## FBPA Fructose-bisphosphate aldolase, Plasmodium falciparum

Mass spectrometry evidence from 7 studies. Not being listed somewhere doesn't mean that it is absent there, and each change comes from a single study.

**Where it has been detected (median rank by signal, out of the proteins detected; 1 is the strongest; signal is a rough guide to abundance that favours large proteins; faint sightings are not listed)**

stage V gametocytes  #7 of 2300 (1 study)
ookinetes  #11 of 1400 (1 study)
asexual blood stage (Plasmodium falciparum with Homo sapiens)  #23 of 5900 (1 study)
cultured cells  #50 of 3800 (2 studies, 32 to 69)
gametocytes  #290 of 3300 (2 studies, 37 to 530)

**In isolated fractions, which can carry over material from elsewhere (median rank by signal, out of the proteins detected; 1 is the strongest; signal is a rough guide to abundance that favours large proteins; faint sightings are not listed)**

gametocytes, 25-35% sucrose fraction  #59 of 1600 (1 study)
gametocytes, 35-45% sucrose fraction  #120 of 1700 (1 study)
gametocytes, 45-60% sucrose fraction  #130 of 1700 (1 study)